== mnmC (tRNA 5-methylaminomethyl-2-thiouridine biosynthesis bifunctional protein MnmC), Escherichia coli ==

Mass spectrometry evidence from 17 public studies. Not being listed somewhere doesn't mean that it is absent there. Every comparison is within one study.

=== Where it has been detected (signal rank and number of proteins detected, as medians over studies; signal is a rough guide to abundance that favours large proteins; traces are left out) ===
• cultured cells (Escherichia coli with Escherichia virus T7)  #1200 of 2700 (1 study)
• cultured cells  #1400 of 2200 (12 studies, middle half 1100 to 1500)

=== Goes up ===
• 90 min outgrowth vs stationary phase (0 min), in Escherichia coli K-12 cells growing in LB: 2.6× (n=2)
• exponential phase vs lag phase, in OOPS interphase (protein-RNA adducts) from UV-cross-linked Escherichia coli K-12 DH5α cells grown in M9LB medium: 1.5× (n=3)
• nitroxoline-resistant mutant M1 vs wild type, in Escherichia coli ATCC 25922 grown to early stationary phase in Mueller-Hinton broth: 1.5× (n=4)
• nitroxoline-resistant mutant M7 vs wild type, in Escherichia coli ATCC 25922 grown to early stationary phase in Mueller-Hinton broth: 2× (n=4)
• lon E240K suppressor vs rnpA49 parent, both at 40 C, in Escherichia coli K-12 MG1655 cultures: 1.3× (n=2)
• tusA deletion vs wild type, in Escherichia coli BW25113 cells grown anaerobically in LB with nitrate: 1.8× (n=3)